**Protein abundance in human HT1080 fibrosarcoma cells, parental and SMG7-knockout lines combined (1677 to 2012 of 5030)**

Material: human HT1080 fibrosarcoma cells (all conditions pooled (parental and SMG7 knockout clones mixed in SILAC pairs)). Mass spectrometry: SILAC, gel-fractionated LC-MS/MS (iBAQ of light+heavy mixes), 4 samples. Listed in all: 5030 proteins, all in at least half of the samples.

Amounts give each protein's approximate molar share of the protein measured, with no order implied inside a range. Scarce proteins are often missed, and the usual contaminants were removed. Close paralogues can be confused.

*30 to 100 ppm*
gene	protein_id	protein_name
ABCF1	Q8NE71	ATP-binding cassette sub-family F member 1
ABCF2	Q9UG63	ATP-binding cassette sub-family F member 2
ABI1	Q8IZP0	Abl interactor 1
ACOX1	Q15067	Peroxisomal acyl-coenzyme A oxidase 1
ACSL4	O60488	Long-chain-fatty-acid--CoA ligase 4
ACY1	Q03154	Aminoacylase-1
ADISSP	Q9GZN8	Adipose-secreted signaling protein
AFG3L2	Q9Y4W6	Mitochondrial inner membrane m-AAA protease component AFG3L2
AGK	Q53H12	Acylglycerol kinase, mitochondrial
AHCYL1/AHCYL2	O43865	S-adenosylhomocysteine hydrolase-like protein 1
AIDA	Q96BJ3	Axin interactor, dorsalization-associated protein
AK6	Q9Y3D8	Adenylate kinase isoenzyme 6
AKAP12	Q02952	A-kinase anchor protein 12
ALDH18A1	P54886	Delta-1-pyrroline-5-carboxylate synthase
AP1B1	Q10567	AP-1 complex subunit beta-1
AP1G1	O43747	AP-1 complex subunit gamma-1
AP1S1	P61966	AP-1 complex subunit sigma-1A
AP3D1	O14617	AP-3 complex subunit delta-1
ARFGAP1	Q8N6T3	ADP-ribosylation factor GTPase-activating protein 1
ARFIP1	P53367	Arfaptin-1
ARLN	Q8WVX3	Sarcoplasmic/endoplasmic reticulum calcium ATPase regulator ARLN
ARMT1	Q9H993	Damage-control phosphatase ARMT1
ATAD1	Q8NBU5	Outer mitochondrial transmembrane helix translocase
ATG7	O95352	Ubiquitin-like modifier-activating enzyme ATG7
ATP6V0D1	P61421	V-type proton ATPase subunit d 1
ATP6V1H	Q9UI12	V-type proton ATPase subunit H
BAG3	O95817	BAG family molecular chaperone regulator 3
BAG6	P46379	Large proline-rich protein BAG6
BCAS2	O75934	Pre-mRNA-splicing factor SPF27
BCCIP	Q9P287	BRCA2 and CDKN1A-interacting protein
BPNT2	Q9NX62	Golgi-resident adenosine 3',5'-bisphosphate 3'-phosphatase
C8orf82	Q6P1X6	UPF0598 protein C8orf82
CAB39	Q9Y376	Calcium-binding protein 39
CASP3	P42574	Caspase-3
CD109	Q6YHK3	CD109 antigen
CD2BP2	O95400	CD2 antigen cytoplasmic tail-binding protein 2
CD81	P60033	CD81 antigen
CDK2	P24941	Cyclin-dependent kinase 2
CDK5	Q00535	Cyclin-dependent kinase 5
CGGBP1	Q9UFW8	CGG triplet repeat-binding protein 1
CHCHD6	Q9BRQ6	MICOS complex subunit MIC25
CIAO1	O76071	Probable cytosolic iron-sulfur protein assembly protein CIAO1
CKAP5	Q14008	Cytoskeleton-associated protein 5
CKS2	P33552	Cyclin-dependent kinases regulatory subunit 2
CLINT1	Q14677	Clathrin interactor 1
CLPB	Q9H078	Mitochondrial disaggregase
CLPX	O76031	ATP-dependent clpX-like chaperone, mitochondrial
CMBL	Q96DG6	Carboxymethylenebutenolidase homolog
CNOT9	Q92600	CCR4-NOT transcription complex subunit 9
CNRIP1	Q96F85	CB1 cannabinoid receptor-interacting protein 1
COA6	Q5JTJ3	Cytochrome c oxidase assembly factor 6 homolog
COLGALT1	Q8NBJ5	Procollagen galactosyltransferase 1
COMMD3	Q9UBI1	COMM domain-containing protein 3
COMMD8	Q9NX08	COMM domain-containing protein 8
COPS7B	Q9H9Q2	COP9 signalosome complex subunit 7b
CRTAP	O75718	Cartilage-associated protein
CSK	P41240	Tyrosine-protein kinase CSK
CSTF3	Q12996	Cleavage stimulation factor subunit 3
CTBP2	P56545	C-terminal-binding protein 2
CTNNA1	P35221	Catenin alpha-1
CTSZ	Q9UBR2	Cathepsin Z
CUL4B	Q13620	Cullin-4B
CWC15	Q9P013	Spliceosome-associated protein CWC15 homolog
CYB5A	P00167	Cytochrome b5
CYP51A1	Q16850	Lanosterol 14-alpha demethylase
DAP3	P51398	Small ribosomal subunit protein mS29
DARS2	Q6PI48	Aspartate--tRNA ligase, mitochondrial
DCTN4	Q9UJW0	Dynactin subunit 4
DCTN5	Q9BTE1	Dynactin subunit 5
DCUN1D1	Q96GG9	DCN1-like protein 1
DDB2	Q92466	DNA damage-binding protein 2
DERA	Q9Y315	Deoxyribose-phosphate aldolase
DERL1	Q9BUN8	Derlin-1
DFFA	O00273	DNA fragmentation factor subunit alpha
DHFR	P00374	Dihydrofolate reductase
DHPS	P49366	Deoxyhypusine synthase
DHRS7	Q9Y394	Dehydrogenase/reductase SDR family member 7
DHX30	Q7L2E3	ATP-dependent RNA helicase DHX30
DLAT	P10515	Dihydrolipoyllysine-residue acetyltransferase component of pyruvate dehydrogenase complex, mitochondrial
DNAJB6	O75190	DnaJ homolog subfamily B member 6
DNAJC11	Q9NVH1	DnaJ homolog subfamily C member 11
DNAJC13	O75165	DnaJ homolog subfamily C member 13
DNAJC19	Q96DA6	Mitochondrial import inner membrane translocase subunit TIM14
DNAJC3	Q13217	DnaJ homolog subfamily C member 3
DNM2	P50570	Dynamin-2
DNMT1	P26358	DNA (cytosine-5)-methyltransferase 1
DPP7	Q9UHL4	Dipeptidyl peptidase 2
DR1	Q01658	Protein Dr1
DRAP1	Q14919	Dr1-associated corepressor
EBF2	Q9HAK2	Transcription factor COE2
ECHDC1	Q9NTX5	Ethylmalonyl-CoA decarboxylase
EIF2B2	P49770	Translation initiation factor eIF2B subunit beta
EIF2B4	Q9UI10	Translation initiation factor eIF2B subunit delta
ELOVL5	Q9NYP7	Very long chain fatty acid elongase 5
EMC2	Q15006	ER membrane protein complex subunit 2
EMC6	Q9BV81	ER membrane protein complex subunit 6
EMC7	Q9NPA0	Endoplasmic reticulum membrane protein complex subunit 7
EMP3	P54852	Epithelial membrane protein 3
ENOPH1	Q9UHY7	Enolase-phosphatase E1
EPB41L3	Q9Y2J2	Band 4.1-like protein 3
EPN1	Q9Y6I3	Epsin-1
ERLIN2	O94905	Erlin-2
EXOSC5	Q9NQT4	Exosome complex component RRP46
EXOSC9	Q06265	Exosome complex component RRP45
FABP5	Q01469	Fatty acid-binding protein 5
FADS2	O95864	Acyl-CoA 6-desaturase
FAM120A	Q9NZB2	Constitutive coactivator of PPAR-gamma-like protein 1
FAM50A	Q14320	Protein FAM50A
FKBP8	Q14318	Peptidyl-prolyl cis-trans isomerase FKBP8
FKBP9	O95302	Peptidyl-prolyl cis-trans isomerase FKBP9
FLII	Q13045	Protein flightless-1 homolog
FTSJ3	Q8IY81	pre-rRNA 2'-O-ribose RNA methyltransferase FTSJ3
GBF1	Q92538	Golgi-specific brefeldin A-resistance guanine nucleotide exchange factor 1
GBP1	P32455	Guanylate-binding protein 1
GLB1	P16278	Beta-galactosidase
GMPR2	Q9P2T1	GMP reductase 2
GNA13	Q14344	Guanine nucleotide-binding protein subunit alpha-13
GNPDA2	Q8TDQ7	Glucosamine-6-phosphate deaminase 2
GOLPH3	Q9H4A6	Golgi phosphoprotein 3
GOLT1B	Q9Y3E0	Vesicle transport protein GOT1B
GPAT3	Q53EU6	Glycerol-3-phosphate acyltransferase 3
GPX1	P07203	Glutathione peroxidase 1
GYG1	P46976	Glycogenin-1
HEXIM1	O94992	Protein HEXIM1
HINT2	Q9BX68	Adenosine 5'-monophosphoramidase HINT2
HMBS	P08397	Porphobilinogen deaminase
HMOX2	P30519	Heme oxygenase 2
IARS2	Q9NSE4	Isoleucine--tRNA ligase, mitochondrial
IFI16	Q16666	Gamma-interferon-inducible protein 16
IFITM3/IFITM1/IFITM2	Q01628	Interferon-induced transmembrane protein 3
ILKAP	Q9H0C8	Integrin-linked kinase-associated serine/threonine phosphatase 2C
IMP3	Q9NV31	U3 small nucleolar ribonucleoprotein protein IMP3
IPO9	Q96P70	Importin-9
ISOC1	Q96CN7	Isochorismatase domain-containing protein 1
ISOC2	Q96AB3	Isochorismatase domain-containing protein 2
JPT2	Q9H910	Jupiter microtubule associated homolog 2
KDSR	Q06136	3-ketodihydrosphingosine reductase
KRAS	P01116	GTPase KRas
KRR1	Q13601	KRR1 small subunit processome component homolog
KTN1	Q86UP2	Kinectin
LACTB2	Q53H82	Endoribonuclease LACTB2
LAMP2	P13473	Lysosome-associated membrane glycoprotein 2
LAMTOR2	Q9Y2Q5	Ragulator complex protein LAMTOR2
LAMTOR3	Q9UHA4	Ragulator complex protein LAMTOR3
LLPH	Q9BRT6	Protein LLP homolog
LPCAT1	Q8NF37	Lysophosphatidylcholine acyltransferase 1
LSM12	Q3MHD2	Protein LSM12
LYPLAL1	Q5VWZ2	Lysophospholipase-like protein 1
MAPK14	Q16539	Mitogen-activated protein kinase 14
MCAM	P43121	Cell surface glycoprotein MUC18
MCU	Q8NE86	Calcium uniporter protein, mitochondrial
MOB4	Q9Y3A3	MOB-like protein phocein
MOGS	Q13724	Mannosyl-oligosaccharide glucosidase
MPST	P25325	3-mercaptopyruvate sulfurtransferase
MRI1	Q9BV20	Methylthioribose-1-phosphate isomerase
MRPL17	Q9NRX2	Large ribosomal subunit protein bL17m
MRPL18	Q9H0U6	Large ribosomal subunit protein uL18m
MRPL19	P49406	Large ribosomal subunit protein bL19m
MRPL22	Q9NWU5	Large ribosomal subunit protein uL22m
MRPL27	Q9P0M9	Large ribosomal subunit protein bL27m
MRPL28	Q13084	Large ribosomal subunit protein bL28m
MRPL37	Q9BZE1	Large ribosomal subunit protein mL37
MRPL39	Q9NYK5	Large ribosomal subunit protein mL39
MRPL4	Q9BYD3	Large ribosomal subunit protein uL4m
MRPL40	Q9NQ50	Large ribosomal subunit protein mL40
MRPL45	Q9BRJ2	Large ribosomal subunit protein mL45
MRPL48	Q96GC5	Large ribosomal subunit protein mL48
MRPL55	Q7Z7F7	Large ribosomal subunit protein mL55
MRPS2	Q9Y399	Small ribosomal subunit protein uS2m
MRPS30	Q9NP92	Large ribosomal subunit protein mL65
MRPS33	Q9Y291	Small ribosomal subunit protein mS33
MVK	Q03426	Mevalonate kinase
MYH14	Q7Z406	Myosin-14
MYL1/MYL3	P05976	Myosin light chain 1/3, skeletal muscle isoform
NAPG	Q99747	Gamma-soluble NSF attachment protein
NDUFA1	O15239	NADH dehydrogenase [ubiquinone] 1 alpha subcomplex subunit 1
NDUFA11	Q86Y39	NADH dehydrogenase [ubiquinone] 1 alpha subcomplex subunit 11
NDUFA12	Q9UI09	NADH dehydrogenase [ubiquinone] 1 alpha subcomplex subunit 12
NDUFB6	O95139	NADH dehydrogenase [ubiquinone] 1 beta subcomplex subunit 6
NDUFB7	P17568	NADH dehydrogenase [ubiquinone] 1 beta subcomplex subunit 7
NDUFS7	O75251	NADH dehydrogenase [ubiquinone] iron-sulfur protein 7, mitochondrial
NDUFS8	O00217	NADH dehydrogenase [ubiquinone] iron-sulfur protein 8, mitochondrial
NDUFV2	P19404	NADH dehydrogenase [ubiquinone] flavoprotein 2, mitochondrial
NFS1	Q9Y697	Cysteine desulfurase
NFU1	Q9UMS0	NFU1 iron-sulfur cluster scaffold homolog, mitochondrial
NIF3L1	Q9GZT8	NIF3-like protein 1
NIPSNAP1	Q9BPW8	Protein NipSnap homolog 1
NIPSNAP2	O75323	Protein NipSnap homolog 2
NIPSNAP3A	Q9UFN0	Protein NipSnap homolog 3A
NOLC1	Q14978	Nucleolar and coiled-body phosphoprotein 1
NOSIP	Q9Y314	Nitric oxide synthase-interacting protein
NRBP1	Q9UHY1	Nuclear receptor-binding protein
NT5C2	P49902	Cytosolic purine 5'-nucleotidase
NTMT1	Q9BV86	N-terminal Xaa-Pro-Lys N-methyltransferase 1
NUBP2	Q9Y5Y2	Cytosolic Fe-S cluster assembly factor NUBP2
NUDCD1	Q96RS6	NudC domain-containing protein 1
NUDCD3	Q8IVD9	NudC domain-containing protein 3
NUDT1	P36639	Oxidized purine nucleoside triphosphate hydrolase
NUDT3	O95989	Diphosphoinositol polyphosphate phosphohydrolase 1
NUP155	O75694	Nuclear pore complex protein Nup155
NUP35	Q8NFH5	Nucleoporin NUP35
NUP37	Q8NFH4	Nucleoporin Nup37
NUP58	Q9BVL2	Nucleoporin p58/p45
OPA1	O60313	Dynamin-like GTPase OPA1, mitochondrial
OSTF1	Q92882	Osteoclast-stimulating factor 1
OXA1L	Q15070	Mitochondrial inner membrane protein OXA1L
P3H1	Q32P28	Prolyl 3-hydroxylase 1
PARP4	Q9UKK3	Protein mono-ADP-ribosyltransferase PARP4
PARVA	Q9NVD7	Alpha-parvin
PAWR	Q96IZ0	PRKC apoptosis WT1 regulator protein
PDCL3	Q9H2J4	Phosducin-like protein 3
PEF1	Q9UBV8	Peflin
PEX11B	O96011	Peroxisomal membrane protein 11B
PFAS	O15067	Phosphoribosylformylglycinamidine synthase
PFKL	P17858	ATP-dependent 6-phosphofructokinase, liver type
PICALM	Q13492	Phosphatidylinositol-binding clathrin assembly protein
PIP4K2A	P48426	Phosphatidylinositol 5-phosphate 4-kinase type-2 alpha
PITHD1	Q9GZP4	PITH domain-containing protein 1
PITRM1	Q5JRX3	Presequence protease, mitochondrial
PLAA	Q9Y263	Phospholipase A-2-activating protein
PLBD2	Q8NHP8	Putative phospholipase B-like 2
PLOD1	Q02809	Procollagen-lysine,2-oxoglutarate 5-dioxygenase 1
PLOD2	O00469	Procollagen-lysine,2-oxoglutarate 5-dioxygenase 2
PLP2	Q04941	Proteolipid protein 2
PLPBP	O94903	Pyridoxal phosphate homeostasis protein
PMPCA	Q10713	Mitochondrial-processing peptidase subunit alpha
PMVK	Q15126	Phosphomevalonate kinase
POLDIP3	Q9BY77	Polymerase delta-interacting protein 3
POLE3	Q9NRF9	DNA polymerase epsilon subunit 3
POLR2C	P19387	DNA-directed RNA polymerase II subunit RPB3
POLR2E	P19388	DNA-directed RNA polymerases I, II, and III subunit RPABC1
POLR2F	P61218	DNA-directed RNA polymerases I, II, and III subunit RPABC2
POLR2J/POLR2J3/POLR2J2	P52435	DNA-directed RNA polymerase II subunit RPB11-a
PON2	Q15165	Serum paraoxonase/arylesterase 2
PPAT	Q06203	Amidophosphoribosyltransferase
PPP1R18	Q6NYC8	Phostensin
PQBP1	O60828	Polyglutamine-binding protein 1
PREP	P48147	Prolyl endopeptidase
PRKACA	P17612	cAMP-dependent protein kinase catalytic subunit alpha
PRKCA	P17252	Protein kinase C alpha type
PRNP	P04156	Major prion protein
PROCR	Q9UNN8	Endothelial protein C receptor
PRPF3	O43395	U4/U6 small nuclear ribonucleoprotein Prp3
PRPS2	P11908	Ribose-phosphate pyrophosphokinase 2
PRPSAP1	Q14558	Phosphoribosyl pyrophosphate synthase-associated protein 1
PRRC1	Q96M27	Protein PRRC1
PSIP1	O75475	PC4 and SFRS1-interacting protein
PSME3IP1	Q9GZU8	PSME3-interacting protein
PSMF1	Q92530	Proteasome inhibitor PI31 subunit
PTGES2	Q9H7Z7	Prostaglandin E synthase 2
PTPN1	P18031	Tyrosine-protein phosphatase non-receptor type 1
PUM3	Q15397	Pumilio homolog 3
PWP1	Q13610	Periodic tryptophan protein 1 homolog
PYCR1	P32322	Pyrroline-5-carboxylate reductase 1, mitochondrial
PYCR3	Q53H96	Pyrroline-5-carboxylate reductase 3
RBBP9	O75884	Serine hydrolase RBBP9
RCN2	Q14257	Reticulocalbin-2
RFC2	P35250	Replication factor C subunit 2
RFC3	P40938	Replication factor C subunit 3
RFC5	P40937	Replication factor C subunit 5
RGS10	O43665	Regulator of G-protein signaling 10
RPL37	P61927	Large ribosomal subunit protein eL37
RPS4Y1	P22090	Small ribosomal subunit protein eS4, Y isoform 1
RRM1	P23921	Ribonucleoside-diphosphate reductase large subunit
RRP9	O43818	U3 small nucleolar RNA-interacting protein 2
RWDD1	Q9H446	RWD domain-containing protein 1
SAMM50	Q9Y512	Sorting and assembly machinery component 50 homolog
SAP18	O00422	Histone deacetylase complex subunit SAP18
SARS2	Q9NP81	Serine--tRNA ligase, mitochondrial
SCARB2	Q14108	Lysosome membrane protein 2
SCCPDH	Q8NBX0	Saccharopine dehydrogenase-like oxidoreductase
SDF2	Q99470	Stromal cell-derived factor 2
SDHD	O14521	Succinate dehydrogenase [ubiquinone] cytochrome b small subunit, mitochondrial
SEC24C	P53992	Protein transport protein Sec24C
SEPHS1	P49903	Selenide, water dikinase 1
SEPTIN8	Q92599	Septin-8
SH3GLB1	Q9Y371	Endophilin-B1
SHPK	Q9UHJ6	Sedoheptulokinase
SLC25A20	O43772	Mitochondrial carnitine/acylcarnitine carrier protein
SMIM20	Q8N5G0	Small integral membrane protein 20
SMNDC1	O75940	Survival of motor neuron-related-splicing factor 30
SNRPC	P09234	U1 small nuclear ribonucleoprotein C
SNX5	Q9Y5X3	Sorting nexin-5
SOAT1	P35610	Sterol O-acyltransferase 1
SPART	Q8N0X7	Spartin
SPRYD4	Q8WW59	SPRY domain-containing protein 4
SQOR	Q9Y6N5	Sulfide:quinone oxidoreductase, mitochondrial
SRP54	P61011	Signal recognition particle subunit SRP54
SRRT	Q9BXP5	Serrate RNA effector molecule homolog
STX12	Q86Y82	Syntaxin-12
STX4	Q12846	Syntaxin-4
SWAP70	Q9UH65	Switch-associated protein 70
SZRD1	Q7Z422	SUZ RNA-binding domain-containing
TBL2	Q9Y4P3	Transducin beta-like protein 2
TEX264	Q9Y6I9	Testis-expressed protein 264
THUMPD1	Q9NXG2	THUMP domain-containing protein 1
TIMM23/TIMM23B	O14925	Mitochondrial import inner membrane translocase subunit Tim23
TIMM8B	Q9Y5J9	Mitochondrial import inner membrane translocase subunit Tim8 B
TIMMDC1	Q9NPL8	Complex I assembly factor TIMMDC1, mitochondrial
TK1	P04183	Thymidine kinase, cytosolic
TMED1	Q13445	Transmembrane emp24 domain-containing protein 1
TMED2	Q15363	Transmembrane emp24 domain-containing protein 2
TMED4	Q7Z7H5	Transmembrane emp24 domain-containing protein 4
TMEM11	P17152	Transmembrane protein 11, mitochondrial
TMEM14C	Q9P0S9	Transmembrane protein 14C
TMEM230	Q96A57	Transmembrane protein 230
TMEM263	Q8WUH6	Transmembrane protein 263
TMEM97	Q5BJF2	Sigma intracellular receptor 2
TPMT	P51580	Thiopurine S-methyltransferase
TPP2	P29144	Tripeptidyl-peptidase 2
TRMT61A	Q96FX7	tRNA (adenine(58)-N(1))-methyltransferase catalytic subunit TRMT61A
TSNAX	Q99598	Translin-associated protein X
U2SURP	O15042	U2 snRNP-associated SURP motif-containing protein
UAP1L1	Q3KQV9	UDP-N-acetylhexosamine pyrophosphorylase-like protein 1
UBA5	Q9GZZ9	Ubiquitin-like modifier-activating enzyme 5
UBA6	A0AVT1	Ubiquitin-like modifier-activating enzyme 6
UBAP2L	Q14157	Ubiquitin-associated protein 2-like
UBE2A	P49459	Ubiquitin-conjugating enzyme E2 A
UBE2G2	P60604	Ubiquitin-conjugating enzyme E2 G2
UBL4A	P11441	Ubiquitin-like protein 4A
UBR4	Q5T4S7	E3 ubiquitin-protein ligase UBR4
UBTF	P17480	Nucleolar transcription factor 1
UCHL5	Q9Y5K5	Ubiquitin carboxyl-terminal hydrolase isozyme L5
UFL1	O94874	E3 UFM1-protein ligase 1
USP39	Q53GS9	Ubiquitin carboxyl-terminal hydrolase 39
VBP1	P61758	Prefoldin subunit 3
VKORC1	Q9BQB6	Vitamin K epoxide reductase complex subunit 1
VPS28	Q9UK41	Vacuolar protein sorting-associated protein 28 homolog
VPS4A	Q9UN37	Vacuolar protein sorting-associated protein 4A
WASF2	Q9Y6W5	Actin-binding protein WASF2
WDR12	Q9GZL7	Ribosome biogenesis protein WDR12
XPNPEP1	Q9NQW7	Xaa-Pro aminopeptidase 1
YTHDF3	Q7Z739	YTH domain-containing family protein 3
ZNF622	Q969S3	Cytoplasmic 60S subunit biogenesis factor ZNF622
ZNF706	Q9Y5V0	Zinc finger protein 706
ZRANB2	O95218	Zinc finger Ran-binding domain-containing protein 2